Btf3l4 Transcription factor BTF3 in Rattus norvegicus

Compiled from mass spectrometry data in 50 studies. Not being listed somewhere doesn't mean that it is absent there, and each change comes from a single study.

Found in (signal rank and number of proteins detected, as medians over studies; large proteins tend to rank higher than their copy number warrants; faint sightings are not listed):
INS-1E cells — rank 850 of 6300 (2 studies, 560 to 1100)
submandibular gland — rank 770 of 4700 (1 study)
INS-1 cells — rank 890 of 5000 (1 study)
bone marrow mesenchymal stromal cells — rank 1200 of 7300 (1 study)
NR8383 cells — rank 1100 of 6000 (1 study)
testis — rank 990 of 4400 (2 studies, 780 to 1200)
kidney — rank 1200 of 6200 (4 studies, 960 to 3600)
cardiomyocytes — rank 1100 of 4000 (3 studies, 730 to 2000)
PC12 cells — rank 1100 of 3700 (2 studies)
cortical neurons — rank 1300 of 4700 (1 study)
right atrium — rank 1400 of 5700 (1 study)
skeletal muscle — rank 1100 of 3400 (1 study)
left atrium — rank 1400 of 5600 (1 study)
right ventricle — rank 1400 of 5300 (1 study)
left ventricle — rank 1400 of 5400 (1 study)
lung — rank 1400 of 5100 (1 study)
RCS cells — rank 1200 of 3400 (1 study)
liver — rank 1300 of 3700 (5 studies, 1100 to 1900)
cultured neuronal cells — rank 1700 of 6300 (1 study)
spermatocytes — rank 1400 of 4300 (1 study)
spermatids — rank 1400 of 4200 (1 study)
visual cortex — rank 940 of 1900 (1 study)
trigeminal ganglion — rank 1500 of 4800 (1 study)
heart — rank 1600 of 4300 (8 studies, middle half 1300 to 2000)
brain — rank 1600 of 3900 (3 studies, 1200 to 1700)
thymus — rank 1700 of 3800 (1 study)
neocortex — rank 1600 of 3300 (1 study)
hippocampus — rank 1800 of 4000 (9 studies, middle half 1300 to 2500)
prostate — rank 1800 of 3900 (1 study)
primary hepatocytes — rank 1400 of 2200 (1 study)
medial amygdala — rank 2200 of 4500 (1 study)
neurointermediate lobe of pituitary — rank 3300 of 7400 (2 studies, 3200 to 3400)
oligodendrocyte precursor cells — rank 2300 of 3400 (1 study)
Sertoli cells — rank 3000 of 4400 (1 study)

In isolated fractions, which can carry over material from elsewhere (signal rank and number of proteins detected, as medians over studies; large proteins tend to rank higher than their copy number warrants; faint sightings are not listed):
INS-1E cells, cytoplasm — rank 280 of 6800 (1 study)
INS-1E cells, membranes — rank 930 of 9300 (1 study)
INS-1E cells, nucleus — rank 1600 of 9300 (1 study)

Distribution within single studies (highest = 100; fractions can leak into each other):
testis 100, kidney 76, skeletal muscle 57, lung 44
fractions of INS-1E cells: cytoplasm 100, whole 32, membranes 19, nucleus 13

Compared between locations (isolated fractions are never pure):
femoral bone tissue of rats | defect callus with scaffold vs contralateral bone, diabetic rats, 21 days | 2.1× higher (n=4)
Rattus norvegicus INS-1E cells | cytoplasm vs total lysate | 2.2× higher (n=3)
Rattus norvegicus INS-1E cells | membrane fraction vs total lysate | 2.1× lower (n=3)
Rattus norvegicus INS-1E cells | nucleus vs total lysate | 2.6× lower (n=3)
Rattus norvegicus | lung vs kidney | 1.8× lower (n=4)